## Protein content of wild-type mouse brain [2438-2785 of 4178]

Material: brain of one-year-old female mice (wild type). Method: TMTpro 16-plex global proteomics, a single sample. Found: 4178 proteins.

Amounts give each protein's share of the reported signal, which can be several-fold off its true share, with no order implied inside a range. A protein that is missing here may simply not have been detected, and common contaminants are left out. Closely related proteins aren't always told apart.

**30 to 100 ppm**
{"gene name": "Abraxas2", "description": "BRISC complex subunit Abraxas 2"}
{"gene name": "Acox3", "description": "Peroxisomal acyl-coenzyme A oxidase 3"}
{"gene name": "Acsl3", "description": "Fatty acid CoA ligase Acsl3"}
{"gene name": "Adipoq", "description": "Adiponectin"}
{"gene name": "Adprhl1", "description": "Inactive ADP-ribosyltransferase ARH2"}
{"gene name": "Akr1e2", "description": "1,5-anhydro-D-fructose reductase"}
{"gene name": "Aldh1a2", "description": "Retinal dehydrogenase 2"}
{"gene name": "Ankle2", "description": "Ankyrin repeat and LEM domain-containing protein 2"}
{"gene name": "Ankrd28", "description": "Serine/threonine-protein phosphatase 6 regulatory ankyrin repeat subunit A"}
{"gene name": "Anln", "description": "Anillin"}
{"gene name": "Ano10", "description": "Anoctamin-10"}
{"gene name": "Anp32b", "description": "Acidic leucine-rich nuclear phosphoprotein 32 family member B"}
{"gene name": "Ap1s1", "description": "AP-1 complex subunit sigma-1A"}
{"gene name": "Arglu1", "description": "Arginine and glutamate-rich protein 1"}
{"gene name": "Arhgap44", "description": "Rho GTPase-activating protein 44"}
{"gene name": "Arhgef1", "description": "Rho guanine nucleotide exchange factor 1"}
{"gene name": "Armc6", "description": "Armadillo repeat-containing protein 6"}
{"gene name": "Arvcf", "description": "Splicing regulator ARVCF"}
{"gene name": "Atp11c", "description": "Phospholipid-transporting ATPase 11C"}
{"gene name": "Atp13a1", "description": "Endoplasmic reticulum transmembrane helix translocase"}
{"gene name": "Aven", "description": "Cell death regulator Aven"}
{"gene name": "B2m", "description": "Beta-2-microglobulin"}
{"gene name": "Babam1", "description": "BRISC and BRCA1-A complex member 1"}
{"gene name": "Banf1", "description": "Barrier-to-autointegration factor"}
{"gene name": "Bola1", "description": "BolA-like protein 1"}
{"gene name": "Bola2", "description": "BolA-like protein 2"}
{"gene name": "Brd4", "description": "Bromodomain-containing protein 4"}
{"gene name": "Btbd17", "description": "BTB/POZ domain-containing protein 17"}
{"gene name": "Ca4", "description": "Carbonic anhydrase 4"}
{"gene name": "Capn5", "description": "Calpain-5"}
{"gene name": "Ccdc8", "description": "Coiled-coil domain-containing protein 8 homolog"}
{"gene name": "Ccdc90b", "description": "Coiled-coil domain-containing protein 90B, mitochondrial"}
{"gene name": "Cd5l", "description": "CD5 antigen-like"}
{"gene name": "Cdc42ep4", "description": "Cdc42 effector protein 4"}
{"gene name": "Cdkn1b", "description": "Cyclin-dependent kinase inhibitor 1B"}
{"gene name": "Cep170b", "description": "Centrosomal protein of 170 kDa protein B"}
{"gene name": "Cetn2", "description": "Centrin-2"}
{"gene name": "Chmp7", "description": "Charged multivesicular body protein 7"}
{"gene name": "Coa7", "description": "Cytochrome c oxidase assembly factor 7"}
{"gene name": "Col18a1", "description": "Collagen alpha-1(XVIII) chain"}
{"gene name": "Col4a2", "description": "Collagen alpha-2(IV) chain"}
{"gene name": "Col5a2", "description": "Collagen alpha-2(V) chain"}
{"gene name": "Cope", "description": "Coatomer subunit epsilon"}
{"gene name": "Copz1", "description": "Coatomer subunit zeta-1"}
{"gene name": "Coq5", "description": "2-methoxy-6-polyprenyl-1,4-benzoquinol methylase, mitochondrial"}
{"gene name": "Cox17", "description": "Cytochrome c oxidase copper chaperone"}
{"gene name": "Cpm", "description": "Carboxypeptidase M"}
{"gene name": "Csk", "description": "Tyrosine-protein kinase CSK"}
{"gene name": "Csnk2a2", "description": "Casein kinase II subunit alpha'"}
{"gene name": "Ctbp2", "description": "C-terminal-binding protein 2"}
{"gene name": "Cul4b", "description": "Cullin-4B"}
{"gene name": "Cyria", "description": "CYFIP-related Rac1 interactor A"}
{"gene name": "Dazap1", "description": "DAZ-associated protein 1"}
{"gene name": "Dcakd", "description": "Dephospho-CoA kinase domain-containing protein"}
{"gene name": "Dctn3", "description": "Dynactin subunit 3"}
{"gene name": "Dera", "description": "Deoxyribose-phosphate aldolase"}
{"gene name": "Dhfr", "description": "Dihydrofolate reductase"}
{"gene name": "Dnajb1", "description": "DnaJ homolog subfamily B member 1"}
{"gene name": "Dnajb11", "description": "DnaJ homolog subfamily B member 11"}
{"gene name": "Dnajc7", "description": "DnaJ homolog subfamily C member 7"}
{"gene name": "Dpm1", "description": "Dolichol-phosphate mannosyltransferase subunit 1"}
{"gene name": "Dysf", "description": "Dysferlin"}
{"gene name": "Edf1", "description": "Endothelial differentiation-related factor 1"}
{"gene name": "Eefsec", "description": "Selenocysteine-specific elongation factor"}
{"gene name": "Eif2a", "description": "Eukaryotic translation initiation factor 2A"}
{"gene name": "Eif2b5", "description": "Translation initiation factor eIF2B subunit epsilon"}
{"gene name": "Eif4g3", "description": "Eukaryotic translation initiation factor 4 gamma 3"}
{"gene name": "Eif5b", "description": "Eukaryotic translation initiation factor 5B"}
{"gene name": "Elavl4", "description": "ELAV-like protein 4"}
{"gene name": "Enah", "description": "Protein enabled homolog"}
{"gene name": "Epb42", "description": "Protein 4.2"}
{"gene name": "Erap1", "description": "Endoplasmic reticulum aminopeptidase 1"}
{"gene name": "Ergic1", "description": "Endoplasmic reticulum-Golgi intermediate compartment protein 1"}
{"gene name": "Ermp1", "description": "Endoplasmic reticulum metallopeptidase 1"}
{"gene name": "Exoc6b", "description": "Exocyst complex component 6B"}
{"gene name": "Faf1", "description": "FAS-associated factor 1"}
{"gene name": "Fam107b", "description": "Protein FAM107B"}
{"gene name": "FAM120A", "description": "Constitutive coactivator of PPAR-gamma-like protein 1"}
{"gene name": "Fbln5", "description": "Fibulin-5"}
{"gene name": "Fbxl16", "description": "F-box/LRR-repeat protein 16"}
{"gene name": "Fbxo22", "description": "F-box only protein 22"}
{"gene name": "Gak", "description": "Cyclin-G-associated kinase"}
{"gene name": "Gamt", "description": "Guanidinoacetate N-methyltransferase"}
{"gene name": "Gbp2", "description": "Guanylate-binding protein 2"}
{"gene name": "Get3", "description": "ATPase GET3"}
{"gene name": "Gfer", "description": "FAD-linked sulfhydryl oxidase ALR"}
{"gene name": "Gigyf2", "description": "GRB10-interacting GYF protein 2"}
{"gene name": "Glb1", "description": "Beta-galactosidase"}
{"gene name": "Gmppa", "description": "Mannose-1-phosphate guanylyltransferase regulatory subunit alpha"}
{"gene name": "Gnpda2", "description": "Glucosamine-6-phosphate deaminase 2"}
{"gene name": "Gstt3", "description": "Glutathione S-transferase theta-3"}
{"gene name": "H2-K1", "description": "H-2 class I histocompatibility antigen, K-B alpha chain"}
{"gene name": "Hdac11", "description": "Histone deacetylase 11"}
{"gene name": "Hdac6", "description": "Protein deacetylase HDAC6"}
{"gene name": "Hexa", "description": "Beta-hexosaminidase subunit alpha"}
{"gene name": "Hmgn5", "description": "High mobility group nucleosome-binding domain-containing protein 5"}
{"gene name": "Iah1", "description": "Isoamyl acetate-hydrolyzing esterase 1 homolog"}
{"gene name": "Iigp1", "description": "Interferon-inducible GTPase 1"}
{"gene name": "Ik", "description": "Protein Red"}
{"gene name": "Il16", "description": "Pro-interleukin-16"}
{"gene name": "Ilvbl", "description": "2-hydroxyacyl-CoA lyase 2"}
{"gene name": "Kgd4", "description": "Alpha-ketoglutarate dehydrogenase component 4"}
{"gene name": "Kif13a", "description": "Kinesin-like protein KIF13A"}
{"gene name": "Kpna1", "description": "Importin subunit alpha-5"}
{"gene name": "Kpna4", "description": "Importin subunit alpha-3"}
{"gene name": "Lbr", "description": "Delta(14)-sterol reductase LBR"}
{"gene name": "Lin7c", "description": "Protein lin-7 homolog C"}
{"gene name": "Lypla1", "description": "Acyl-protein thioesterase 1"}
{"gene name": "Macrod1", "description": "ADP-ribose glycohydrolase MACROD1"}
{"gene name": "Man2a1", "description": "Alpha-mannosidase 2"}
{"gene name": "Map1s", "description": "Microtubule-associated protein 1S"}
{"gene name": "Mavs", "description": "Mitochondrial antiviral-signaling protein"}
{"gene name": "Mcam", "description": "Cell surface glycoprotein MUC18"}
{"gene name": "Mcat", "description": "Malonyl-CoA-acyl carrier protein transacylase, mitochondrial"}
{"gene name": "Mep1b", "description": "Meprin A subunit beta"}
{"gene name": "Mfn1", "description": "Mitofusin-1"}
{"gene name": "Mipep", "description": "Mitochondrial intermediate peptidase"}
{"gene name": "Mix23", "description": "Protein MIX23"}
{"gene name": "Mlf2", "description": "Myeloid leukemia factor 2"}
{"gene name": "Mpdu1", "description": "Mannose-P-dolichol utilization defect 1 protein"}
{"gene name": "Mrpl28", "description": "Large ribosomal subunit protein bL28m"}
{"gene name": "Mrpl39", "description": "Large ribosomal subunit protein mL39"}
{"gene name": "Mrps22", "description": "Small ribosomal subunit protein mS22"}
{"gene name": "Mrps26", "description": "Small ribosomal subunit protein mS26"}
{"gene name": "Mrps28", "description": "Small ribosomal subunit protein bS1m"}
{"gene name": "Mrps30", "description": "Large ribosomal subunit protein mL65"}
{"gene name": "Mrrf", "description": "Ribosome-recycling factor, mitochondrial"}
{"gene name": "Mtmr2", "description": "Phosphatidylinositol-3,5-bisphosphate 3-phosphatase MTMR2"}
{"gene name": "Myof", "description": "Myoferlin"}
{"gene name": "Nagk", "description": "N-acetyl-D-glucosamine kinase"}
{"gene name": "Naprt", "description": "Nicotinate phosphoribosyltransferase"}
{"gene name": "Nccrp1", "description": "F-box only protein 50"}
{"gene name": "Ncs1", "description": "Neuronal calcium sensor 1"}
{"gene name": "Ndufaf4", "description": "NADH dehydrogenase [ubiquinone] 1 alpha subcomplex assembly factor 4"}
{"gene name": "Nherf2", "description": "Na(+)/H(+) exchange regulatory cofactor NHE-RF2"}
{"gene name": "Nif3l1", "description": "NIF3-like protein 1"}
{"gene name": "Nova1", "description": "RNA-binding protein Nova-1"}
{"gene name": "Nsun2", "description": "RNA cytosine C(5)-methyltransferase NSUN2"}
{"gene name": "Nt5c2", "description": "Cytosolic purine 5'-nucleotidase"}
{"gene name": "Nt5dc3", "description": "5'-nucleotidase domain-containing protein 3"}
{"gene name": "Nudt16", "description": "U8 snoRNA-decapping enzyme"}
{"gene name": "Nup133", "description": "Nuclear pore complex protein Nup133"}
{"gene name": "Nup160", "description": "Nuclear pore complex protein Nup160"}
{"gene name": "Opalin", "description": "Opalin"}
{"gene name": "Oxnad1", "description": "Oxidoreductase NAD-binding domain-containing protein 1"}
{"gene name": "Oxsm", "description": "3-oxoacyl-[acyl-carrier-protein] synthase, mitochondrial"}
{"gene name": "P06330", "description": "Ig heavy chain V region AC38 205.12"}
{"gene name": "Pacs2", "description": "Phosphofurin acidic cluster sorting protein 2"}
{"gene name": "Palmd", "description": "Palmdelphin"}
{"gene name": "Pam", "description": "Peptidyl-glycine alpha-amidating monooxygenase"}
{"gene name": "Pdcd10", "description": "Programmed cell death protein 10"}
{"gene name": "Pex14", "description": "Peroxisomal membrane protein PEX14"}
{"gene name": "Phkg1", "description": "Phosphorylase b kinase gamma catalytic chain, skeletal muscle/heart isoform"}
{"gene name": "Pitpnb", "description": "Phosphatidylinositol transfer protein beta isoform"}
{"gene name": "Plxnb1", "description": "Plexin-B1"}
{"gene name": "Pmm1", "description": "Phosphomannomutase 1"}
{"gene name": "Poglut1", "description": "Protein O-glucosyltransferase 1"}
{"gene name": "Ppfia2", "description": "Liprin-alpha-2"}
{"gene name": "Ppic", "description": "Peptidyl-prolyl cis-trans isomerase C"}
{"gene name": "Ppip5k1", "description": "Inositol hexakisphosphate and diphosphoinositol-pentakisphosphate kinase 1"}
{"gene name": "Ppp1r12b", "description": "Protein phosphatase 1 regulatory subunit 12B"}
{"gene name": "Praf2", "description": "PRA1 family protein 2"}
{"gene name": "Prex1", "description": "Phosphatidylinositol 3,4,5-trisphosphate-dependent Rac exchanger 1 protein"}
{"gene name": "Prp4k", "description": "Serine/threonine-protein kinase PRP4 homolog"}
{"gene name": "Prrc2c", "description": "Protein PRRC2C"}
{"gene name": "Psmb10", "description": "Proteasome subunit beta type-10"}
{"gene name": "Ptprj", "description": "Receptor-type tyrosine-protein phosphatase eta"}
{"gene name": "Pxn", "description": "Paxillin"}
{"gene name": "Pym1", "description": "Partner of Y14 and mago"}
{"gene name": "Q8VE95", "description": "UPF0598 protein C8orf82 homolog"}
{"gene name": "Rab22a", "description": "Ras-related protein Rab-22A"}
{"gene name": "Rab27b", "description": "Ras-related protein Rab-27B"}
{"gene name": "Rab39b", "description": "Ras-related protein Rab-39B"}
{"gene name": "Rab6b", "description": "Ras-related protein Rab-6B"}
{"gene name": "Rabggtb", "description": "Geranylgeranyl transferase type-2 subunit beta"}
{"gene name": "Ralgapb", "description": "Ral GTPase-activating protein subunit beta"}
{"gene name": "Rapgef4", "description": "Rap guanine nucleotide exchange factor 4"}
{"gene name": "Rgs6", "description": "Regulator of G-protein signaling 6"}
{"gene name": "Rigi", "description": "Antiviral innate immune response receptor RIG-I"}
{"gene name": "Rpl17", "description": "Large ribosomal subunit protein uL22"}
{"gene name": "Rpl35", "description": "Large ribosomal subunit protein uL29"}
{"gene name": "Rtn4ip1", "description": "NAD(P)H oxidoreductase RTN4IP1, mitochondrial"}
{"gene name": "S1pr1", "description": "Sphingosine 1-phosphate receptor 1"}
{"gene name": "Sacs", "description": "Sacsin"}
{"gene name": "Sap18", "description": "Histone deacetylase complex subunit SAP18"}
{"gene name": "Sar1a", "description": "Small COPII coat GTPase SAR1A"}
{"gene name": "Scamp2", "description": "Secretory carrier-associated membrane protein 2"}
{"gene name": "Scarb2", "description": "Lysosome membrane protein 2"}
{"gene name": "Sdf2l1", "description": "Stromal cell-derived factor 2-like protein 1"}
{"gene name": "Sepsecs", "description": "O-phosphoseryl-tRNA(Sec) selenium transferase"}
{"gene name": "Septin1", "description": "Septin-1"}
{"gene name": "Serinc3", "description": "Serine incorporator 3"}
{"gene name": "Setd7", "description": "Histone-lysine N-methyltransferase SETD7"}
{"gene name": "Sf3a2", "description": "Splicing factor 3A subunit 2"}
{"gene name": "Sf3b6", "description": "Splicing factor 3B subunit 6"}
{"gene name": "Sgcd", "description": "Delta-sarcoglycan"}
{"gene name": "Sh3bp1", "description": "SH3 domain-binding protein 1"}
{"gene name": "Shank1", "description": "SH3 and multiple ankyrin repeat domains protein 1"}
{"gene name": "Skic8", "description": "Superkiller complex protein 8"}
{"gene name": "Slc12a6", "description": "Solute carrier family 12 member 6"}
{"gene name": "Slc12a7", "description": "Solute carrier family 12 member 7"}
{"gene name": "Slc12a9", "description": "Solute carrier family 12 member 9"}
{"gene name": "Slc17a6", "description": "Vesicular glutamate transporter 2"}
{"gene name": "Slc39a10", "description": "Zinc transporter ZIP10"}
{"gene name": "Smarca2", "description": "SWI/SNF-related matrix-associated actin-dependent regulator of chromatin subfamily A member 2"}
{"gene name": "Smu1", "description": "WD40 repeat-containing protein SMU1"}
{"gene name": "Sntb2", "description": "Beta-2-syntrophin"}
{"gene name": "Sppl2a", "description": "Signal peptide peptidase-like 2A"}
{"gene name": "Spryd4", "description": "SPRY domain-containing protein 4"}
{"gene name": "Srrm1", "description": "Serine/arginine repetitive matrix protein 1"}
{"gene name": "Srrm2", "description": "Serine/arginine repetitive matrix protein 2"}
{"gene name": "Ssr1", "description": "Translocon-associated protein subunit alpha"}
{"gene name": "Stat5a", "description": "Signal transducer and activator of transcription 5A"}
{"gene name": "Stx5", "description": "Syntaxin-5"}
{"gene name": "Sun2", "description": "SUN domain-containing protein 2"}
{"gene name": "Svop", "description": "Synaptic vesicle 2-related protein"}
{"gene name": "Swap70", "description": "Switch-associated protein 70"}
{"gene name": "Syne2", "description": "Nesprin-2"}
{"gene name": "Tbc1d15", "description": "TBC1 domain family member 15"}
{"gene name": "Tcap", "description": "Telethonin"}
{"gene name": "Tex2", "description": "Testis-expressed protein 2"}
{"gene name": "Tm9sf3", "description": "Transmembrane 9 superfamily member 3"}
{"gene name": "Tmed4", "description": "Transmembrane emp24 domain-containing protein 4"}
{"gene name": "Tmem11", "description": "Transmembrane protein 11, mitochondrial"}
{"gene name": "Tmem38a", "description": "Trimeric intracellular cation channel type A"}
{"gene name": "Tmx1", "description": "Thioredoxin-related transmembrane protein 1"}
{"gene name": "Tnc", "description": "Tenascin"}
{"gene name": "Tnik", "description": "Traf2 and NCK-interacting protein kinase"}
{"gene name": "Tprg1l", "description": "Tumor protein p63-regulated gene 1-like protein"}
{"gene name": "Tsc1", "description": "Hamartin"}
{"gene name": "Tsc22d1", "description": "TSC22 domain family protein 1"}
{"gene name": "Txnrd2", "description": "Thioredoxin reductase 2, mitochondrial"}
{"gene name": "Ube4a", "description": "Ubiquitin conjugation factor E4 A"}
{"gene name": "Ufc1", "description": "Ubiquitin-fold modifier-conjugating enzyme 1"}
{"gene name": "Umps", "description": "Uridine 5'-monophosphate synthase"}
{"gene name": "Vps18", "description": "Vacuolar protein sorting-associated protein 18 homolog"}
{"gene name": "Vps4b", "description": "Vacuolar protein sorting-associated protein 4B"}
{"gene name": "Vtn", "description": "Vitronectin"}
{"gene name": "Wasf2", "description": "Actin-binding protein WASF2"}
{"gene name": "Wasl", "description": "Actin nucleation-promoting factor WASL"}
{"gene name": "Wdr12", "description": "Ribosome biogenesis protein WDR12"}
{"gene name": "Wipi2", "description": "WD repeat domain phosphoinositide-interacting protein 2"}
{"gene name": "Xrn1", "description": "5'-3' exoribonuclease 1"}
{"gene name": "Ybx1", "description": "Y-box-binding protein 1"}
{"gene name": "Zyx", "description": "Zyxin"}

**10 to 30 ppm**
{"gene name": "Aarsd1", "name": "Alanyl-tRNA editing protein Aarsd1"}
{"gene name": "Abcf3", "name": "ATP-binding cassette sub-family F member 3"}
{"gene name": "Arfgef1", "name": "Brefeldin A-inhibited guanine nucleotide-exchange protein 1"}
{"gene name": "Arl6", "name": "ADP-ribosylation factor-like protein 6"}
{"gene name": "Aspdh", "name": "Aspartate dehydrogenase domain-containing protein"}
{"gene name": "Atg5", "name": "Autophagy protein 5"}
{"gene name": "Bag5", "name": "BAG family molecular chaperone regulator 5"}
{"gene name": "Bles03", "name": "UPF0696 protein C11orf68 homolog"}
{"gene name": "Brsk2", "name": "Serine/threonine-protein kinase BRSK2"}
{"gene name": "Cad", "name": "Multifunctional protein CAD"}
{"gene name": "Carhsp1", "name": "Calcium-regulated heat stable protein 1"}
{"gene name": "Cc2d1b", "name": "Coiled-coil and C2 domain-containing protein 1B"}
{"gene name": "Ccdc22", "name": "Coiled-coil domain-containing protein 22"}
{"gene name": "Ccdc6", "name": "Coiled-coil domain-containing protein 6"}
{"gene name": "Ccz1", "name": "Vacuolar fusion protein CCZ1 homolog"}
{"gene name": "Cd200", "name": "OX-2 membrane glycoprotein"}
{"gene name": "Cdhr2", "name": "Cadherin-related family member 2"}
{"gene name": "Chmp1a", "name": "Charged multivesicular body protein 1a"}
{"gene name": "Cnpy3", "name": "Protein canopy homolog 3"}
{"gene name": "Coa3", "name": "Cytochrome c oxidase assembly factor 3 homolog, mitochondrial"}
{"gene name": "Copg2", "name": "Coatomer subunit gamma-2"}
{"gene name": "Cpn2", "name": "Carboxypeptidase N subunit 2"}
{"gene name": "Ctsh", "name": "Pro-cathepsin H"}
{"gene name": "Dis3l2", "name": "DIS3-like exonuclease 2"}
{"gene name": "Dpp4", "name": "Dipeptidyl peptidase 4"}
{"gene name": "Eloc", "name": "Elongin-C"}
{"gene name": "Elp3", "name": "Elongator complex protein 3"}
{"gene name": "Erbin", "name": "Erbin"}
{"gene name": "Erlin1", "name": "Erlin-1"}
{"gene name": "Ethe1", "name": "Persulfide dioxygenase ETHE1, mitochondrial"}
{"gene name": "Exoc4", "name": "Exocyst complex component 4"}
{"gene name": "Fads2", "name": "Acyl-CoA 6-desaturase"}
{"gene name": "Fdxr", "name": "NADPH:adrenodoxin oxidoreductase, mitochondrial"}
{"gene name": "Fggy", "name": "FGGY carbohydrate kinase domain-containing protein"}
{"gene name": "Gas7", "name": "Growth arrest-specific protein 7"}
{"gene name": "Ggt5", "name": "Glutathione hydrolase 5 proenzyme"}
{"gene name": "Golga4", "name": "Golgin subfamily A member 4"}
{"gene name": "Gusb", "name": "Beta-glucuronidase"}
{"gene name": "H2-D1", "name": "H-2 class I histocompatibility antigen, D-B alpha chain"}
{"gene name": "Haghl", "name": "Hydroxyacylglutathione hydrolase-like protein"}
{"gene name": "Hnmt", "name": "Histamine N-methyltransferase"}
{"gene name": "Htatip2", "name": "Protein HTATIP2"}
{"gene name": "Ifi204", "name": "Interferon-activable protein 204"}
{"gene name": "Inhca", "name": "Inhibitor of carbonic anhydrase"}
{"gene name": "Inpp5j", "name": "Phosphatidylinositol 4,5-bisphosphate 5-phosphatase A"}
{"gene name": "Isca2", "name": "Iron-sulfur cluster assembly 2 homolog, mitochondrial"}
{"gene name": "Itgam", "name": "Integrin alpha-M"}
{"gene name": "Itm2b", "name": "Integral membrane protein 2B"}
{"gene name": "Jpt1", "name": "Jupiter microtubule associated homolog 1"}
{"gene name": "Lars2", "name": "Probable leucine--tRNA ligase, mitochondrial"}
{"gene name": "Lrrfip1", "name": "Leucine-rich repeat flightless-interacting protein 1"}
{"gene name": "Micu3", "name": "Calcium uptake protein 3, mitochondrial"}
{"gene name": "Mrpl21", "name": "Large ribosomal subunit protein bL21m"}
{"gene name": "Msrb2", "name": "Methionine-R-sulfoxide reductase B2, mitochondrial"}
{"gene name": "Mthfs", "name": "5-formyltetrahydrofolate cyclo-ligase"}
{"gene name": "Mycbp", "name": "c-Myc-binding protein"}
{"gene name": "Myg1", "name": "MYG1 exonuclease"}
{"gene name": "Ndufaf7", "name": "Protein arginine methyltransferase NDUFAF7, mitochondrial"}
{"gene name": "Nedd4l", "name": "E3 ubiquitin-protein ligase NEDD4-like"}
{"gene name": "Nudt21", "name": "Cleavage and polyadenylation specificity factor subunit 5"}
{"gene name": "Nup214", "name": "Nuclear pore complex protein Nup214"}
{"gene name": "Opa3", "name": "Optic atrophy 3 protein homolog"}
{"gene name": "Pbxip1", "name": "Pre-B-cell leukemia transcription factor-interacting protein 1"}
{"gene name": "Pde5a", "name": "cGMP-specific 3',5'-cyclic phosphodiesterase"}
{"gene name": "Pdpk1", "name": "3-phosphoinositide-dependent protein kinase 1"}
{"gene name": "Plxnc1", "name": "Plexin-C1"}
{"gene name": "Ppil1", "name": "Peptidyl-prolyl cis-trans isomerase-like 1"}
{"gene name": "Ppp2r5a", "name": "Serine/threonine-protein phosphatase 2A 56 kDa regulatory subunit alpha isoform"}
{"gene name": "Prkar1b", "name": "cAMP-dependent protein kinase type I-beta regulatory subunit"}
{"gene name": "Prkg1", "name": "cGMP-dependent protein kinase 1"}
{"gene name": "Prpf6", "name": "Pre-mRNA-processing factor 6"}
{"gene name": "Psmb9", "name": "Proteasome subunit beta type-9"}
{"gene name": "Rad21", "name": "Double-strand-break repair protein rad21 homolog"}
{"gene name": "Ralb", "name": "Ras-related protein Ral-B"}
{"gene name": "Ralbp1", "name": "RalA-binding protein 1"}
{"gene name": "Rbsn", "name": "Rabenosyn-5"}
{"gene name": "Rcc1", "name": "Regulator of chromosome condensation"}
{"gene name": "Rcsd1", "name": "CapZ-interacting protein"}
{"gene name": "Rer1", "name": "Protein RER1"}
{"gene name": "Rufy1", "name": "RUN and FYVE domain-containing protein 1"}
{"gene name": "S100a13", "name": "Protein S100-A13"}
{"gene name": "Sart3", "name": "Spliceosome associated factor 3, U4/U6 recycling protein"}
{"gene name": "Sec63", "name": "Translocation protein SEC63 homolog"}
{"gene name": "Sf1", "name": "Splicing factor 1"}
{"gene name": "Slc25a15", "name": "Mitochondrial ornithine transporter 1"}
{"gene name": "Slc3a1", "name": "Amino acid transporter heavy chain SLC3A1"}
{"gene name": "Slc7a5", "name": "Large neutral amino acids transporter small subunit 1"}
{"gene name": "Smchd1", "name": "Structural maintenance of chromosomes flexible hinge domain-containing protein 1"}
{"gene name": "Snap23", "name": "Synaptosomal-associated protein 23"}
{"gene name": "Stt3b", "name": "Dolichyl-diphosphooligosaccharide--protein glycosyltransferase subunit STT3B"}
{"gene name": "Tfeb", "name": "Transcription factor EB"}
{"gene name": "Tomm22", "name": "Mitochondrial import receptor subunit TOM22 homolog"}
{"gene name": "Trir", "name": "Telomerase RNA component interacting RNase"}
{"gene name": "Ufl1", "name": "E3 UFM1-protein ligase 1"}
{"gene name": "Unc45a", "name": "Protein unc-45 homolog A"}
{"gene name": "Vipas39", "name": "Spermatogenesis-defective protein 39 homolog"}
{"gene name": "Vps13a", "name": "Intermembrane lipid transfer protein VPS13A"}
{"gene name": "Vps50", "name": "Syndetin"}
{"gene name": "Vti1b", "name": "Vesicle transport through interaction with t-SNAREs homolog 1B"}
{"gene name": "Wasf3", "name": "Actin-binding protein WASF3"}
{"gene name": "Wdr82", "name": "WD repeat-containing protein 82"}
{"gene name": "Wnk1", "name": "Serine/threonine-protein kinase WNK1"}
{"gene name": "Yme1l1", "name": "ATP-dependent zinc metalloprotease YME1L1"}